Flii Protein flightless-1 homolog in Mus musculus (entries 1 to 193 of 386)

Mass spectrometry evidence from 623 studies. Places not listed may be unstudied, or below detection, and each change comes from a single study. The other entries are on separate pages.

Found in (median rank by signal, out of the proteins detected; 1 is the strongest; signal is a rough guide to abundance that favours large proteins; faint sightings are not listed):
B16 cells	no. 170 of 5600 (1 study)
LLC cells	no. 220 of 5500 (1 study)
colon epithelium (Mus musculus with Citrobacter rodentium)	no. 240 of 6300 (1 study)
cortical astrocytes	no. 270 of 6500 (1 study)
ML-1 cells	no. 330 of 7000 (1 study)
alveolar macrophages	no. 250 of 4000 (1 study)
N9 microglia	no. 360 of 6300 (1 study)
lung neutrophils	no. 290 of 4000 (2 studies, 280 to 300)
lung fibroblasts	no. 430 of 7100 (1 study)
B16-F10 cells	no. 460 of 7400 (1 study)
glomeruli	no. 540 of 9700 (1 study)
Hoxb8-derived neutrophils	no. 410 of 3900 (1 study)
MH22a cells	no. 530 of 6300 (1 study)
blood myeloid cells	no. 530 of 6000 (1 study)
cardiac endothelial cells	no. 330 of 2100 (1 study)
lymph node T cells	no. 610 of 7000 (1 study)
colon epithelial cells	no. 520 of 4700 (5 studies, 330 to 1900)
pericytes	no. 550 of 5000 (1 study)
bone marrow neutrophils	no. 500 of 4000 (3 studies, 360 to 510)
liver sinusoidal endothelial cells	no. 640 of 6500 (1 study)
tail tendon	no. 380 of 2300 (1 study)
calvarial osteoblasts	no. 560 of 4800 (1 study)
E0771 cells	no. 630 of 6000 (1 study)
cytotoxic T cells	no. 700 of 6600 (5 studies, 630 to 880)
B cells	no. 710 of 6000 (3 studies, 300 to 1100)
alveolar type 2 cells	no. 560 of 3700 (1 study)
γδT17 cells	no. 720 of 6100 (1 study)
muscle satellite cells	no. 480 of 2700 (1 study)
spinal cord macrophages	no. 860 of 8400 (1 study)
MutuDC cells	no. 760 of 6400 (1 study)
KPK cells	no. 580 of 3700 (1 study)
Th2 cells	no. 820 of 7200 (2 studies, 800 to 840)
TtT/GF cells	no. 430 of 2000 (1 study)
blood basophils	no. 600 of 3700 (1 study)
C2C12 cells	no. 790 of 6100 (2 studies, 710 to 860)
lineage-negative bone marrow cells	no. 640 of 4000 (1 study)
fibroblasts	no. 820 of 6400 (2 studies, 540 to 1100)
AML cells	no. 780 of 5600 (1 study)
KP-1 cells	no. 630 of 3600 (1 study)
bone marrow monocytes	no. 670 of 4100 (1 study)
podocytes	no. 790 of 5500 (2 studies, 770 to 810)
LM3 cells	no. 810 of 5800 (1 study)
mesangial cells	no. 640 of 3500 (1 study)
NSC-34 cells	no. 860 of 6300 (1 study)
kidney abscess (Mus musculus with Staphylococcus aureus)	no. 520 of 2100 (1 study)
peritoneal mast cells	no. 770 of 4700 (1 study)
natural killer cells	no. 760 of 4600 (2 studies, 540 to 990)
blood progenitor cells	no. 1000 of 8300 (1 study)
T-cell blasts	no. 750 of 4100 (1 study)
thoracic aorta	no. 1100 of 7900 (1 study)
preosteoclasts	no. 890 of 5600 (1 study)
NIH-3T3 cells	no. 840 of 4900 (7 studies, 420 to 1700)
kidney glomerulus	no. 1100 of 8800 (1 study)
cecal contents (microbial community with Mus musculus)	no. 520 of 1800 (1 study)
tenocytes	no. 970 of 6200 (1 study)
CLU177 cells	no. 790 of 4100 (1 study)
iKras PDAC cells	no. 880 of 5100 (1 study)
spinal cord neural stem cells	no. 910 of 5400 (1 study)
diaphragm	no. 1000 of 6100 (1 study)
cancer-associated fibroblasts	no. 960 of 5500 (1 study)
Th17 cells	no. 880 of 4600 (2 studies, 860 to 890)
abscess interface (Mus musculus with Staphylococcus aureus)	no. 610 of 2200 (1 study)
liver-recruited macrophages	no. 890 of 4600 (1 study)
lung adenocarcinoma cells	no. 980 of 5500 (1 study)
mini-oocytes	no. 1000 of 6000 (1 study)
Hoxb8 progenitor cells	no. 920 of 4800 (1 study)
glomerular endothelial cells	no. 850 of 4000 (1 study)
induced regulatory T cells	no. 830 of 3800 (1 study)
bone marrow-derived macrophages	no. 810 of 3600 (13 studies, middle half 230 to 1200)
activated B cells	no. 1200 of 7800 (2 studies, 910 to 1500)
lung	no. 1100 of 5700 (19 studies, middle half 740 to 1400)
colon (Mus musculus with Citrobacter rodentium)	no. 980 of 4700 (1 study)
bEnd.3 cells	no. 1100 of 5300 (2 studies, 870 to 1200)
embryo head	no. 1200 of 7400 (1 study)
spleen B cells	no. 1100 of 5900 (2 studies, 1100 to 1200)
monocytic MDSCs	no. 630 of 1900 (1 study)
Hoxb8-FL cells	no. 750 of 2600 (1 study)
thalamus	no. 1400 of 8800 (1 study)
C2C12 myoblasts	no. 610 of 1700 (1 study)
distal colon	no. 1100 of 6000 (1 study)
nucleus pulposus	no. 970 of 4300 (1 study)
osteoclasts	no. 880 of 3400 (1 study)
embryonic fibroblasts	no. 1100 of 4800 (26 studies, middle half 740 to 1500)
naive CD8+ T cells	no. 1100 of 4700 (2 studies, 830 to 1300)
dendritic cells	no. 360 of 560 (1 study)
Hoxb8-derived macrophages	no. 1100 of 5100 (2 studies, 1000 to 1200)
gastric epithelial cells	no. 1000 of 4400 (1 study)
synovial fluid	no. 690 of 2000 (1 study)
primary myoblasts	no. 1100 of 5000 (2 studies, 1000 to 1200)
CD4+ T cells	no. 1200 of 6100 (9 studies, middle half 950 to 1600)
mammary tumor cells	no. 820 of 2700 (1 study)
lung tumor	no. 1100 of 5000 (2 studies, 880 to 1400)
macrophages	no. 1200 of 5500 (2 studies, 680 to 1700)
hippocampal neurons	no. 1400 of 7300 (2 studies, 1100 to 1600)
blastocyst	no. 1100 of 4300 (4 studies, 940 to 1700)
activated splenocytes	no. 1200 of 5000 (1 study)
heart left ventricle	no. 1000 of 4000 (2 studies, 690 to 1400)
cortical cultures	no. 1100 of 4200 (1 study)
ileum	no. 1300 of 6100 (1 study)
BV-2 cells	no. 1300 of 6000 (5 studies, 270 to 2100)
MPC3 cells	no. 850 of 2500 (1 study)
proximal colon	no. 1300 of 5900 (1 study)
T cells	no. 1200 of 5100 (4 studies, 1000 to 1300)
bone marrow-derived dendritic cells	no. 920 of 2900 (2 studies, 880 to 950)
spleen	no. 1400 of 6300 (12 studies, middle half 1100 to 1600)
cortical cultures (Mus musculus with Human alphaherpesvirus 1)	no. 1100 of 4100 (1 study)
kidney medullary cells	no. 1100 of 4200 (1 study)
Hepa 1-6 cells	no. 1500 of 7800 (1 study)
CD8+ T cells	no. 1400 of 6600 (13 studies, middle half 760 to 1900)
IMG microglial cells	no. 1500 of 7700 (2 studies, 1300 to 1800)
submandibular gland	no. 1100 of 3900 (1 study)
aortic root	no. 870 of 2400 (1 study)
liver endothelial cells	no. 1100 of 4100 (1 study)
NCU10K cells	no. 1100 of 3600 (1 study)
activated CD4+ T cells	no. 1200 of 4600 (2 studies, 650 to 1800)
leukemia stem cells	no. 1400 of 6100 (2 studies, 970 to 1800)
Pfa1 embryonic fibroblasts	no. 790 of 1900 (1 study)
hepatocytes	no. 1500 of 7100 (2 studies, 690 to 2400)
forebrain	no. 1600 of 7600 (1 study)
cardiomyocytes	no. 1400 of 5800 (2 studies, 890 to 1900)
cortical neurons (Mus musculus with West Nile virus)	no. 1300 of 4800 (1 study)
type II pneumocytes	no. 750 of 1600 (1 study)
large intestine	no. 1600 of 7300 (1 study)
spinal cord	no. 1400 of 5400 (2 studies, 700 to 2100)
dorsal root ganglion macrophages	no. 830 of 1900 (1 study)
aorta	no. 1200 of 4000 (4 studies, 430 to 2600)
full-grown oocytes	no. 1200 of 3800 (2 studies, 1100 to 1200)
granulosa cells	no. 1100 of 3200 (1 study)
CT26 cells	no. 910 of 2100 (1 study)
cultured microglia	no. 1700 of 7000 (1 study)
bone marrow pro/pre-B cells	no. 1300 of 4200 (1 study)
pulmonary artery smooth muscle cells	no. 930 of 2200 (1 study)
paw skin	no. 1700 of 6900 (2 studies, 1500 to 1800)
immortalized macrophages	no. 1200 of 3400 (2 studies, 1100 to 1300)
aortic arch	no. 880 of 1900 (2 studies, 640 to 1100)
bone marrow	no. 1300 of 4400 (4 studies, 910 to 1900)
preMegE bone marrow progenitors	no. 1300 of 4200 (1 study)
hepatocellular carcinoma tumor	no. 670 of 1100 (1 study)
sublingual gland	no. 1300 of 3900 (1 study)
J774A.1 cells	no. 1600 of 5900 (1 study)
pancreatic islets	no. 1600 of 5900 (5 studies, 1000 to 2500)
reprogrammed hepatocytes	no. 1300 of 3800 (1 study)
skin fibroblasts	no. 1500 of 5400 (1 study)
small cell lung cancer cells	no. 1600 of 5700 (1 study)
MEF cells	no. 1500 of 5100 (1 study)
late 1-cell embryo	no. 1500 of 5200 (2 studies, 1500 to 1600)
retinal progenitor cells	no. 1500 of 4700 (1 study)
MII oocytes	no. 1500 of 5200 (3 studies, 1400 to 1600)
lung tumor-derived cells	no. 900 of 1800 (1 study)
AML12 cells	no. 1400 of 4100 (3 studies, 1000 to 1500)
round spermatids	no. 1700 of 6100 (2 studies, 770 to 2600)
Ba/F3 cells	no. 1500 of 4900 (3 studies, 1300 to 1800)
bone marrow-derived dendritic cells (Mus musculus with Murine coronavirus)	no. 1100 of 2600 (1 study)
cecum	no. 1400 of 4200 (1 study)
embryo	no. 1600 of 5400 (2 studies, 1500 to 1600)
preCFU-E bone marrow progenitors	no. 1400 of 4400 (1 study)
late 2-cell embryo	no. 1600 of 5200 (2 studies, 1500 to 1600)
pancreatic cancer cells	no. 1800 of 7100 (1 study)
BMA3.1A7 cells	no. 1600 of 5500 (1 study)
small intestine epithelium	no. 1400 of 4200 (2 studies, 820 to 2000)
immortalized bone marrow-derived macrophages	no. 1500 of 4400 (5 studies, 960 to 2200)
cortical neurons	no. 1600 of 5500 (7 studies, 860 to 3400)
tendon	no. 1200 of 3000 (2 studies, 170 to 2200)
posterior presomitic mesoderm	no. 1900 of 7400 (1 study)
naive CD4+ T cells	no. 1300 of 3500 (4 studies, 810 to 1500)
head	no. 1700 of 5800 (1 study)
anterior presomitic mesoderm	no. 1900 of 7500 (1 study)
peritoneal exudate cells	no. 1600 of 4700 (1 study)
intestinal organoids	no. 1600 of 5300 (2 studies, 1500 to 1800)
bone marrow-derived macrophages (Mus musculus with Mycobacterium avium)	no. 1100 of 2100 (1 study)
jejunum	no. 1700 of 5400 (3 studies, 1100 to 1700)
dorsal root ganglion	no. 2000 of 7900 (3 studies, 740 to 2700)
RAW264.7 cells (Mus musculus with Streptococcus suis)	no. 1200 of 2800 (1 study)
bone marrow inflammatory monocytes	no. 1900 of 6700 (1 study)
small intestine	no. 1800 of 6000 (2 studies, 1300 to 2300)
somites	no. 2000 of 7500 (1 study)
visceral adipose tissue	no. 2200 of 8700 (1 study)
subcutaneous adipose tissue	no. 2200 of 8700 (1 study)
C2C12 myotubes	no. 1400 of 3700 (4 studies, 900 to 1700)
spinal cord stem cell cultures	no. 1700 of 4900 (1 study)
RIL-175 cells	no. 1100 of 1900 (1 study)
superior mesenteric artery	no. 1200 of 2400 (1 study)
RAW264.7 cells	no. 1700 of 4900 (5 studies, 480 to 1700)
skeletal muscle	no. 1500 of 3800 (6 studies, 1100 to 2600)
gonadal white adipocytes	no. 2200 of 7600 (1 study)
sciatic nerve	no. 2000 of 6400 (5 studies, 1300 to 3600)
spermatogonia	no. 1900 of 5900 (2 studies, 1300 to 2600)
oocytes	no. 1500 of 3600 (4 studies, 980 to 1600)
intestinal epithelial cells	no. 2200 of 7300 (1 study)
heart	no. 1700 of 4200 (21 studies, middle half 1500 to 2200)
muscle stem cells	no. 2000 of 5900 (2 studies, 1500 to 2400)
colon	no. 1600 of 3700 (10 studies, middle half 1200 to 1700)
cardiac outflow tract	no. 2000 of 6200 (1 study)